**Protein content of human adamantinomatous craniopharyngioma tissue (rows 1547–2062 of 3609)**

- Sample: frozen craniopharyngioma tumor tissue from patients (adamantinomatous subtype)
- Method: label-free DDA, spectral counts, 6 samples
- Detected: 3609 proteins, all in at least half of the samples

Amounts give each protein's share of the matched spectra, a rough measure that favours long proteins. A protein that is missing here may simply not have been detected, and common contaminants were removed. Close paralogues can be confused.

1547. ATP6AP2 [O75787]: 110 ppm
1548. NFS1 [Q9Y697]: 110 ppm
1549. CPSF6 [Q16630]: 110 ppm
1550. ITFG1 [Q8TB96]: 110 ppm
1551. MAN2A1 [Q16706]: 110 ppm
1552. SLFN5 [Q08AF3]: 110 ppm
1553. HNRNPF [P52597]: 110 ppm
1554. TBL2 [Q9Y4P3]: 110 ppm
1555. CPSF7 [Q8N684]: 110 ppm
1556. SORD [Q00796]: 110 ppm
1557. QDPR [P09417]: 110 ppm
1558. FARP1 [Q9Y4F1]: 110 ppm
1559. CRAT [P43155]: 110 ppm
1560. TACSTD2 [P09758]: 110 ppm
1561. HM13 [Q8TCT9]: 110 ppm
1562. DNM1 [Q05193]: 110 ppm
1563. NDUFB5 [O43674]: 110 ppm
1564. HPRT1 [P00492]: 110 ppm
1565. MRPL44 [Q9H9J2]: 110 ppm
1566. PLXDC2 [Q6UX71]: 110 ppm
1567. THNSL1 [Q8IYQ7]: 110 ppm
1568. NTPCR [Q9BSD7]: 110 ppm
1569. PCOLCE2 [Q9UKZ9]: 110 ppm
1570. COL3A1 [P02461]: 110 ppm
1571. PRKAA1 [Q13131]: 110 ppm
1572. STX7 [O15400]: 110 ppm
1573. HNRNPA0 [Q13151]: 110 ppm
1574. ZC3HAV1 [Q7Z2W4]: 110 ppm
1575. CD63 [P08962]: 110 ppm
1576. RUSF1 [Q96GQ5]: 110 ppm
1577. CDS2 [O95674]: 110 ppm
1578. UBA6 [A0AVT1]: 110 ppm
1579. CD55 [P08174]: 110 ppm
1580. MTARC2 [Q969Z3]: 110 ppm
1581. NUP54 [Q7Z3B4]: 110 ppm
1582. RAB1B [Q9H0U4]: 110 ppm
1583. RMDN1 [Q96DB5]: 110 ppm
1584. NSFL1C [Q9UNZ2]: 110 ppm
1585. XPO7 [Q9UIA9]: 110 ppm
1586. RBM25 [P49756]: 110 ppm
1587. OSBP [P22059]: 110 ppm
1588. NIT1 [Q86X76]: 110 ppm
1589. FERMT2 [Q96AC1]: 110 ppm
1590. TIMM50 [Q3ZCQ8]: 110 ppm
1591. NUDC [Q9Y266]: 110 ppm
1592. PNN [Q9H307]: 110 ppm
1593. MGST1 [P10620]: 110 ppm
1594. SF1 [Q15637]: 110 ppm
1595. VSNL1 [P62760]: 110 ppm
1596. ITPR2 [Q14571]: 110 ppm
1597. DCTN4 [Q9UJW0]: 110 ppm
1598. DIABLO [Q9NR28]: 110 ppm
1599. CALU [O43852]: 110 ppm
1600. CSDE1 [O75534]: 110 ppm
1601. PPP1R7 [Q15435]: 110 ppm
1602. S100A4 [P26447]: 110 ppm
1603. NAXE [Q8NCW5]: 110 ppm
1604. SYT1 [P21579]: 110 ppm
1605. MDK [P21741]: 110 ppm
1606. CPOX [P36551]: 110 ppm
1607. APOA2 [P02652]: 110 ppm
1608. ECHDC3 [Q96DC8]: 110 ppm
1609. ELOC [Q15369]: 110 ppm
1610. BAZ1B [Q9UIG0]: 110 ppm
1611. TMTC3 [Q6ZXV5]: 110 ppm
1612. TAPBP [O15533]: 110 ppm
1613. STX4 [Q12846]: 110 ppm
1614. RAE1 [P78406]: 110 ppm
1615. RAD21 [O60216]: 110 ppm
1616. WASF2 [Q9Y6W5]: 110 ppm
1617. NT5DC2 [Q9H857]: 110 ppm
1618. TMX4 [Q9H1E5]: 110 ppm
1619. HMGB2 [P26583]: 110 ppm
1620. VPS51 [Q9UID3]: 110 ppm
1621. MIOS [Q9NXC5]: 110 ppm
1622. ENG [P17813]: 110 ppm
1623. FAM120C [Q9NX05]: 110 ppm
1624. SLC35A4 [L0R6Q1]: 110 ppm
1625. SERPING1 [P05155]: 110 ppm
1626. ASCC3 [Q8N3C0]: 110 ppm
1627. MCU [Q8NE86]: 110 ppm
1628. CBX5 [P45973]: 110 ppm
1629. ECE1 [P42892]: 110 ppm
1630. G3BP2 [Q9UN86]: 110 ppm
1631. LPCAT3 [Q6P1A2]: 110 ppm
1632. CHTOP [Q9Y3Y2]: 110 ppm
1633. NLN [Q9BYT8]: 110 ppm
1634. CYBA [P13498]: 100 ppm
1635. PSMA2 [P25787]: 100 ppm
1636. MFSD10 [Q14728]: 100 ppm
1637. KIF5C [O60282]: 100 ppm
1638. SDHC [Q99643]: 100 ppm
1639. XPC [Q01831]: 100 ppm
1640. MTA1 [Q13330]: 100 ppm
1641. TMEM65 [Q6PI78]: 100 ppm
1642. HLA-DPA1 [P20036]: 100 ppm
1643. RPL38 [P63173]: 100 ppm
1644. ACADS [P16219]: 100 ppm
1645. NUP98 [P52948]: 100 ppm
1646. FNDC3A [Q9Y2H6]: 100 ppm
1647. ACSF3 [Q4G176]: 100 ppm
1648. APOC3 [P02656]: 100 ppm
1649. PSMD8 [P48556]: 100 ppm
1650. SLIRP [Q9GZT3]: 100 ppm
1651. SUMF2 [Q8NBJ7]: 100 ppm
1652. RPS23 [P62266]: 100 ppm
1653. DYNC1LI2 [O43237]: 100 ppm
1654. C8A [P07357]: 100 ppm
1655. LMF2 [Q9BU23]: 100 ppm
1656. IST1 [P53990]: 100 ppm
1657. CHP1 [Q99653]: 100 ppm
1658. SLC44A1 [Q8WWI5]: 100 ppm
1659. AHSG [P02765]: 100 ppm
1660. FAM169A [Q9Y6X4]: 100 ppm
1661. AGO1 [Q9UL18]: 100 ppm
1662. ATP5F1D [P30049]: 100 ppm
1663. CTBP1 [Q13363]: 100 ppm
1664. DNAJC11 [Q9NVH1]: 100 ppm
1665. WARS1 [P23381]: 100 ppm
1666. TKFC [Q3LXA3]: 100 ppm
1667. MTREX [P42285]: 100 ppm
1668. ARMCX1 [Q9P291]: 100 ppm
1669. ALAD [P13716]: 100 ppm
1670. NDUFS7 [O75251]: 100 ppm
1671. NDUFAB1 [O14561]: 100 ppm
1672. ABCB7 [O75027]: 100 ppm
1673. NSDHL [Q15738]: 100 ppm
1674. IMPA1 [P29218]: 100 ppm
1675. CBX1 [P83916]: 100 ppm
1676. GK [P32189]: 100 ppm
1677. PALM [O75781]: 100 ppm
1678. COL4A6 [Q14031]: 100 ppm
1679. PI4KA [P42356]: 100 ppm
1680. RBP4 [P02753]: 100 ppm
1681. TIMM44 [O43615]: 100 ppm
1682. HMOX2 [P30519]: 100 ppm
1683. VPS29 [Q9UBQ0]: 100 ppm
1684. LYRM4 [Q9HD34]: 100 ppm
1685. GOT1 [P17174]: 100 ppm
1686. HSD17B8 [Q92506]: 100 ppm
1687. ATP8A1 [Q9Y2Q0]: 100 ppm
1688. DERA [Q9Y315]: 100 ppm
1689. PRPSAP2 [O60256]: 100 ppm
1690. HSPH1 [Q92598]: 100 ppm
1691. MFGE8 [Q08431]: 100 ppm
1692. CSRP1 [P21291]: 100 ppm
1693. VKORC1L1 [Q8N0U8]: 99 ppm
1694. C8orf82 [Q6P1X6]: 99 ppm
1695. NADK2 [Q4G0N4]: 99 ppm
1696. CDIPT [O14735]: 99 ppm
1697. TMOD2 [Q9NZR1]: 99 ppm
1698. SEL1L [Q9UBV2]: 99 ppm
1699. IGFBP7 [Q16270]: 99 ppm
1700. CLINT1 [Q14677]: 99 ppm
1701. GNAI3 [P08754]: 99 ppm
1702. NDUFB6 [O95139]: 99 ppm
1703. GHITM [Q9H3K2]: 99 ppm
1704. TFRC [P02786]: 99 ppm
1705. ALOX5 [P09917]: 99 ppm
1706. ITGB3 [P05106]: 99 ppm
1707. ERAP2 [Q6P179]: 99 ppm
1708. NDRG3 [Q9UGV2]: 98 ppm
1709. MAP1LC3B2 [A6NCE7]: 98 ppm
1710. MAP1A [P78559]: 98 ppm
1711. ICAM1 [P05362]: 98 ppm
1712. DTNA [Q9Y4J8]: 98 ppm
1713. RNPEP [Q9H4A4]: 98 ppm
1714. SAP18 [O00422]: 98 ppm
1715. CDH2 [P19022]: 98 ppm
1716. MYO1F [O00160]: 98 ppm
1717. RAB31 [Q13636]: 97 ppm
1718. RTN3 [O95197]: 97 ppm
1719. FXR1 [P51114]: 97 ppm
1720. LACTB [P83111]: 97 ppm
1721. API5 [Q9BZZ5]: 97 ppm
1722. NRCAM [Q92823]: 97 ppm
1723. MRPS31 [Q92665]: 96 ppm
1724. TSPO [P30536]: 96 ppm
1725. MTA2 [O94776]: 96 ppm
1726. ACBD3 [Q9H3P7]: 96 ppm
1727. SF3B6 [Q9Y3B4]: 96 ppm
1728. POLR2B [P30876]: 96 ppm
1729. SART1 [O43290]: 95 ppm
1730. SDR39U1 [Q9NRG7]: 95 ppm
1731. RBM4 [Q9BWF3]: 95 ppm
1732. CPSF1 [Q10570]: 95 ppm
1733. ARL6IP1 [Q15041]: 95 ppm
1734. TXNRD2 [Q9NNW7]: 95 ppm
1735. MRE11 [P49959]: 95 ppm
1736. SUSD2 [Q9UGT4]: 95 ppm
1737. C7 [P10643]: 95 ppm
1738. SRRM2 [Q9UQ35]: 94 ppm
1739. CORO1B [Q9BR76]: 94 ppm
1740. C8B [P07358]: 94 ppm
1741. UBE2N [P61088]: 94 ppm
1742. SBDS [Q9Y3A5]: 94 ppm
1743. PROS1 [P07225]: 94 ppm
1744. RCC1 [P18754]: 94 ppm
1745. CSPG4 [Q6UVK1]: 94 ppm
1746. SNX6 [Q9UNH7]: 94 ppm
1747. CMPK1 [P30085]: 94 ppm
1748. CBR4 [Q8N4T8]: 94 ppm
1749. CHL1 [O00533]: 94 ppm
1750. RPL35 [P42766]: 94 ppm
1751. EFEMP2 [O95967]: 94 ppm
1752. PARVA [Q9NVD7]: 93 ppm
1753. RAB3GAP1 [Q15042]: 93 ppm
1754. SNRPF [P62306]: 93 ppm
1755. RPS28 [P62857]: 93 ppm
1756. TAF15 [Q92804]: 93 ppm
1757. GARS1 [P41250]: 93 ppm
1758. UNC45A [Q9H3U1]: 93 ppm
1759. MAL2 [Q969L2]: 93 ppm
1760. CAMK2B [Q13554]: 93 ppm
1761. PSMD4 [P55036]: 93 ppm
1762. MRPL4 [Q9BYD3]: 93 ppm
1763. RBM39 [Q14498]: 93 ppm
1764. SMARCA5 [O60264]: 93 ppm
1765. SYNE1 [Q8NF91]: 93 ppm
1766. PLCD3 [Q8N3E9]: 93 ppm
1767. SNTB1 [Q13884]: 93 ppm
1768. HGS [O14964]: 92 ppm
1769. MACROD1 [Q9BQ69]: 92 ppm
1770. DOCK7 [Q96N67]: 92 ppm
1771. YLPM1 [P49750]: 92 ppm
1772. DNAJB11 [Q9UBS4]: 92 ppm
1773. NEFM [P07197]: 92 ppm
1774. SNRPE [P62304]: 92 ppm
1775. PHIP [Q8WWQ0]: 92 ppm
1776. TARS1 [P26639]: 92 ppm
1777. DNAJC5 [Q9H3Z4]: 92 ppm
1778. VPS11 [Q9H270]: 92 ppm
1779. EXOC4 [Q96A65]: 92 ppm
1780. CADM4 [Q8NFZ8]: 92 ppm
1781. AZU1 [P20160]: 92 ppm
1782. CDC5L [Q99459]: 92 ppm
1783. MFSD6 [Q6ZSS7]: 91 ppm
1784. PPP1CB [P62140]: 91 ppm
1785. HNRNPLL [Q8WVV9]: 91 ppm
1786. CARS1 [P49589]: 91 ppm
1787. VPS26A [O75436]: 91 ppm
1788. RPRD1B [Q9NQG5]: 91 ppm
1789. SNW1 [Q13573]: 91 ppm
1790. PTPRC [P08575]: 91 ppm
1791. SEPTIN8 [Q92599]: 91 ppm
1792. MFAP5 [Q13361]: 91 ppm
1793. FOLR2 [P14207]: 91 ppm
1794. PPA1 [Q15181]: 91 ppm
1795. PPP6C [O00743]: 91 ppm
1796. PNP [P00491]: 90 ppm
1797. AGPS [O00116]: 90 ppm
1798. DDX23 [Q9BUQ8]: 90 ppm
1799. LYN [P07948]: 90 ppm
1800. CLPTM1 [O96005]: 90 ppm
1801. ELANE [P08246]: 90 ppm
1802. LNPK [Q9C0E8]: 90 ppm
1803. TM9SF1 [O15321]: 90 ppm
1804. IGF2BP2 [Q9Y6M1]: 90 ppm
1805. PRMT5 [O14744]: 90 ppm
1806. SNRNP40 [Q96DI7]: 90 ppm
1807. RPS6KA1 [Q15418]: 90 ppm
1808. BZW1 [Q7L1Q6]: 89 ppm
1809. HNRNPAB [Q99729]: 89 ppm
1810. STAB1 [Q9NY15]: 89 ppm
1811. RAB3GAP2 [Q9H2M9]: 89 ppm
1812. MMP9 [P14780]: 89 ppm
1813. TCERG1 [O14776]: 89 ppm
1814. VGF [O15240]: 89 ppm
1815. RFTN1 [Q14699]: 89 ppm
1816. RDH10 [Q8IZV5]: 89 ppm
1817. SEC11C [Q9BY50]: 89 ppm
1818. RAI14 [Q9P0K7]: 89 ppm
1819. HABP2 [Q14520]: 89 ppm
1820. VPS4A [Q9UN37]: 89 ppm
1821. MAGOH [P61326]: 88 ppm
1822. CSTF3 [Q12996]: 88 ppm
1823. CERS2 [Q96G23]: 88 ppm
1824. MT-ATP6 [P00846]: 88 ppm
1825. RDH14 [Q9HBH5]: 88 ppm
1826. ETF1 [P62495]: 88 ppm
1827. APOBEC3C [Q9NRW3]: 88 ppm
1828. PAFAH1B3 [Q15102]: 88 ppm
1829. SF3A2 [Q15428]: 88 ppm
1830. BCKDHB [P21953]: 88 ppm
1831. DUSP14 [O95147]: 88 ppm
1832. SUPT5H [O00267]: 88 ppm
1833. ABCF1 [Q8NE71]: 88 ppm
1834. ODR4 [Q5SWX8]: 88 ppm
1835. SUGP2 [Q8IX01]: 88 ppm
1836. FKBP10 [Q96AY3]: 87 ppm
1837. C4B [P0C0L5]: 87 ppm
1838. THUMPD1 [Q9NXG2]: 87 ppm
1839. RPA3 [P35244]: 87 ppm
1840. GLB1 [P16278]: 87 ppm
1841. NCBP1 [Q09161]: 87 ppm
1842. EHD3 [Q9NZN3]: 87 ppm
1843. EMC2 [Q15006]: 87 ppm
1844. MTX2 [O75431]: 87 ppm
1845. ATP6V1D [Q9Y5K8]: 87 ppm
1846. SRPX [P78539]: 86 ppm
1847. EPHX2 [P34913]: 86 ppm
1848. WASHC5 [Q12768]: 86 ppm
1849. SCUBE3 [Q8IX30]: 86 ppm
1850. WDR77 [Q9BQA1]: 86 ppm
1851. AARS2 [Q5JTZ9]: 86 ppm
1852. ITGB5 [P18084]: 86 ppm
1853. RNPS1 [Q15287]: 86 ppm
1854. GNPDA1 [P46926]: 86 ppm
1855. C8G [P07360]: 86 ppm
1856. PREB [Q9HCU5]: 86 ppm
1857. EIF1AX [P47813]: 86 ppm
1858. BTN3A3 [O00478]: 86 ppm
1859. LYPLAL1 [Q5VWZ2]: 86 ppm
1860. BCAP29 [Q9UHQ4]: 86 ppm
1861. MYADM [Q96S97]: 86 ppm
1862. RAC2 [P15153]: 86 ppm
1863. ACP1 [P24666]: 85 ppm
1864. ABCE1 [P61221]: 85 ppm
1865. NOP2 [P46087]: 85 ppm
1866. DNAJA3 [Q96EY1]: 85 ppm
1867. P4HA1 [P13674]: 85 ppm
1868. NDUFB3 [O43676]: 85 ppm
1869. OCIAD2 [Q56VL3]: 85 ppm
1870. SYN1 [P17600]: 85 ppm
1871. PNPLA6 [Q8IY17]: 85 ppm
1872. CXADR [P78310]: 85 ppm
1873. SMARCD2 [Q92925]: 85 ppm
1874. CYP2S1 [Q96SQ9]: 85 ppm
1875. ZW10 [O43264]: 85 ppm
1876. PIGT [Q969N2]: 85 ppm
1877. UFD1 [Q92890]: 85 ppm
1878. KIF2A [O00139]: 85 ppm
1879. AIMP2 [Q13155]: 85 ppm
1880. PRAF2 [O60831]: 85 ppm
1881. LRRFIP1 [Q32MZ4]: 85 ppm
1882. PABPN1 [Q86U42]: 85 ppm
1883. S100A2 [P29034]: 84 ppm
1884. PEF1 [Q9UBV8]: 84 ppm
1885. RNF170 [Q96K19]: 84 ppm
1886. RAB8A [P61006]: 84 ppm
1887. ERLEC1 [Q96DZ1]: 84 ppm
1888. DHRS4 [Q9BTZ2]: 84 ppm
1889. FAM83H [Q6ZRV2]: 84 ppm
1890. RRAGC [Q9HB90]: 84 ppm
1891. PTGR1 [Q14914]: 84 ppm
1892. IPO7 [O95373]: 84 ppm
1893. CSNK2B [P67870]: 84 ppm
1894. COL4A3 [Q01955]: 84 ppm
1895. CD151 [P48509]: 84 ppm
1896. GOLIM4 [O00461]: 84 ppm
1897. ATP1B2 [P14415]: 83 ppm
1898. ACTL6A [O96019]: 83 ppm
1899. OGDHL [Q9ULD0]: 83 ppm
1900. KIAA2013 [Q8IYS2]: 83 ppm
1901. LRRC8A [Q8IWT6]: 83 ppm
1902. RRP12 [Q5JTH9]: 83 ppm
1903. GYG1 [P46976]: 83 ppm
1904. UQCRH [P07919]: 83 ppm
1905. ATXN10 [Q9UBB4]: 83 ppm
1906. RPL7L1 [Q6DKI1]: 83 ppm
1907. EIF5B [O60841]: 83 ppm
1908. PTPRN [Q16849]: 83 ppm
1909. BCL2L13 [Q9BXK5]: 83 ppm
1910. BPHL [Q86WA6]: 82 ppm
1911. SCAMP1 [O15126]: 82 ppm
1912. MT-ATP8 [P03928]: 82 ppm
1913. PSAT1 [Q9Y617]: 82 ppm
1914. PDCD11 [Q14690]: 82 ppm
1915. STAT5B [P51692]: 82 ppm
1916. SGSH [P51688]: 82 ppm
1917. TXNRD1 [Q16881]: 82 ppm
1918. FAAH [O00519]: 81 ppm
1919. NEFH [P12036]: 81 ppm
1920. HEXB [P07686]: 81 ppm
1921. PSMB3 [P49720]: 81 ppm
1922. ERLIN1 [O75477]: 81 ppm
1923. OLFML3 [Q9NRN5]: 81 ppm
1924. DDX42 [Q86XP3]: 81 ppm
1925. GLT8D1 [Q68CQ7]: 81 ppm
1926. YBX1 [P67809]: 81 ppm
1927. PARP4 [Q9UKK3]: 80 ppm
1928. VTA1 [Q9NP79]: 80 ppm
1929. NFIX [Q14938]: 80 ppm
1930. SIRT3 [Q9NTG7]: 80 ppm
1931. PDP1 [Q9P0J1]: 80 ppm
1932. SNX1 [Q13596]: 80 ppm
1933. CD47 [Q08722]: 79 ppm
1934. BCAS2 [O75934]: 79 ppm
1935. PRTN3 [P24158]: 79 ppm
1936. DDT [P30046]: 79 ppm
1937. LIG3 [P49916]: 79 ppm
1938. TPP2 [P29144]: 79 ppm
1939. PLGRKT [Q9HBL7]: 79 ppm
1940. MTX3 [Q5HYI7]: 79 ppm
1941. RPL34 [P49207]: 78 ppm
1942. SNX3 [O60493]: 78 ppm
1943. MRPL37 [Q9BZE1]: 78 ppm
1944. NME1 [P15531]: 78 ppm
1945. MANF [P55145]: 78 ppm
1946. VPS18 [Q9P253]: 78 ppm
1947. CELF1 [Q92879]: 78 ppm
1948. ODAPH [Q17RF5]: 78 ppm
1949. SEH1L [Q96EE3]: 78 ppm
1950. CYBRD1 [Q53TN4]: 78 ppm
1951. SRSF10 [O75494]: 78 ppm
1952. NDUFA11 [Q86Y39]: 78 ppm
1953. MRPS27 [Q92552]: 78 ppm
1954. PF4 [P02776]: 78 ppm
1955. RPL37A [P61513]: 77 ppm
1956. DIP2B [Q9P265]: 77 ppm
1957. BRIX1 [Q8TDN6]: 77 ppm
1958. CPSF3 [Q9UKF6]: 77 ppm
1959. TMX3 [Q96JJ7]: 77 ppm
1960. STRN3 [Q13033]: 77 ppm
1961. CRIP2 [P52943]: 77 ppm
1962. SLK [Q9H2G2]: 77 ppm
1963. PAK2 [Q13177]: 77 ppm
1964. MYEF2 [Q9P2K5]: 77 ppm
1965. SLC25A10 [Q9UBX3]: 77 ppm
1966. SYNGR2 [O43760]: 77 ppm
1967. PTPN23 [Q9H3S7]: 77 ppm
1968. ETHE1 [O95571]: 77 ppm
1969. BBS7 [Q8IWZ6]: 77 ppm
1970. HAGH [Q16775]: 77 ppm
1971. BPNT1 [O95861]: 77 ppm
1972. YES1 [P07947]: 77 ppm
1973. MRPS34 [P82930]: 77 ppm
1974. ACAD8 [Q9UKU7]: 77 ppm
1975. PYCR2 [Q96C36]: 77 ppm
1976. FXR2 [P51116]: 77 ppm
1977. EIF2B2 [P49770]: 77 ppm
1978. AAK1 [Q2M2I8]: 76 ppm
1979. SPTLC2 [O15270]: 76 ppm
1980. GLYR1 [Q49A26]: 76 ppm
1981. MOV10 [Q9HCE1]: 76 ppm
1982. EXOC3 [O60645]: 76 ppm
1983. SLC25A40 [Q8TBP6]: 76 ppm
1984. MRPS26 [Q9BYN8]: 76 ppm
1985. COL8A1 [P27658]: 76 ppm
1986. MNDA [P41218]: 76 ppm
1987. TPD52L2 [O43399]: 76 ppm
1988. ITGAM [P11215]: 76 ppm
1989. COASY [Q13057]: 76 ppm
1990. VASP [P50552]: 76 ppm
1991. LGALS7 [P47929]: 76 ppm
1992. P4HA2 [O15460]: 76 ppm
1993. PTGES2 [Q9H7Z7]: 76 ppm
1994. SKIC3 [Q6PGP7]: 76 ppm
1995. NPTX2 [P47972]: 76 ppm
1996. CUL5 [Q93034]: 76 ppm
1997. SMARCE1 [Q969G3]: 76 ppm
1998. HDHD5 [Q9BXW7]: 76 ppm
1999. CA2 [P00918]: 76 ppm
2000. EIF2A [Q9BY44]: 75 ppm
2001. DCTN3 [O75935]: 75 ppm
2002. MAIP1 [Q8WWC4]: 75 ppm
2003. MAPRE3 [Q9UPY8]: 75 ppm
2004. MTPN [P58546]: 75 ppm
2005. EPS15L1 [Q9UBC2]: 75 ppm
2006. PSMB4 [P28070]: 75 ppm
2007. GOSR1 [O95249]: 75 ppm
2008. GTPBP4 [Q9BZE4]: 75 ppm
2009. GSTM2 [P28161]: 75 ppm
2010. SNX5 [Q9Y5X3]: 75 ppm
2011. CROCC [Q5TZA2]: 75 ppm
2012. WDR82 [Q6UXN9]: 75 ppm
2013. SAFB [Q15424]: 75 ppm
2014. MT-CYB [P00156]: 75 ppm
2015. PODXL [O00592]: 75 ppm
2016. AAAS [Q9NRG9]: 75 ppm
2017. RMDN3 [Q96TC7]: 75 ppm
2018. TMEM214 [Q6NUQ4]: 75 ppm
2019. POLR2A [P24928]: 75 ppm
2020. MAPK3 [P27361]: 75 ppm
2021. CLDN1 [O95832]: 74 ppm
2022. CDK11B [P21127]: 74 ppm
2023. PAPLN [O95428]: 74 ppm
2024. NDRG2 [Q9UN36]: 74 ppm
2025. GNG2 [P59768]: 74 ppm
2026. DPM3 [Q9P2X0]: 74 ppm
2027. DOCK10 [Q96BY6]: 74 ppm
2028. EXOG [Q9Y2C4]: 74 ppm
2029. SUPV3L1 [Q8IYB8]: 74 ppm
2030. CDC73 [Q6P1J9]: 74 ppm
2031. MFAP4 [P55083]: 73 ppm
2032. KIF1A [Q12756]: 73 ppm
2033. TMEM33 [P57088]: 73 ppm
2034. MRPS7 [Q9Y2R9]: 73 ppm
2035. TUBB6 [Q9BUF5]: 73 ppm
2036. DTYMK [P23919]: 73 ppm
2037. TMEM30A [Q9NV96]: 73 ppm
2038. PEX11B [O96011]: 72 ppm
2039. CSNK1E [P49674]: 72 ppm
2040. MAPK14 [Q16539]: 72 ppm
2041. CHCHD6 [Q9BRQ6]: 72 ppm
2042. ABHD14B [Q96IU4]: 72 ppm
2043. VBP1 [P61758]: 71 ppm
2044. PTPRZ1 [P23471]: 71 ppm
2045. MIA2 [Q96PC5]: 71 ppm
2046. NUP88 [Q99567]: 71 ppm
2047. MRPS17 [Q9Y2R5]: 71 ppm
2048. GBA1 [P04062]: 71 ppm
2049. STING1 [Q86WV6]: 71 ppm
2050. ALG11 [Q2TAA5]: 71 ppm
2051. ARPC5L [Q9BPX5]: 71 ppm
2052. EIF4E [P06730]: 71 ppm
2053. MAP2K2 [P36507]: 71 ppm
2054. NUP107 [P57740]: 71 ppm
2055. HDGFL2 [Q7Z4V5]: 71 ppm
2056. GRPEL1 [Q9HAV7]: 71 ppm
2057. ALDH1B1 [P30837]: 71 ppm
2058. MPST [P25325]: 70 ppm
2059. SEPTIN10 [Q9P0V9]: 70 ppm
2060. TNPO2 [O14787]: 70 ppm
2061. ISOC2 [Q96AB3]: 70 ppm
2062. UBE2I [P63279]: 70 ppm